**CHLRE_11g467350v5 Acyl-coenzyme A oxidase in Chlamydomonas reinhardtii**

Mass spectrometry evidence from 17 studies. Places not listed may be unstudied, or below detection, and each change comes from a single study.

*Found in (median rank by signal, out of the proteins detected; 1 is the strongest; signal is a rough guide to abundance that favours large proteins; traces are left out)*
cultured cells | rank 910 of 2600 (17 studies, middle half 560 to 1000)

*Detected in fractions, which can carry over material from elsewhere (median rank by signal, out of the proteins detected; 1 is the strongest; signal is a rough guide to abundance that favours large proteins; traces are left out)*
cultured cells, mitochondria | rank 76 of 600 (1 study)

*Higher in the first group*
Chlamydomonas reinhardtii CC-4349 cells grown photoautotrophically | very low CO2 (24 h) vs high CO2, in wild type | 2.1-fold (n=6)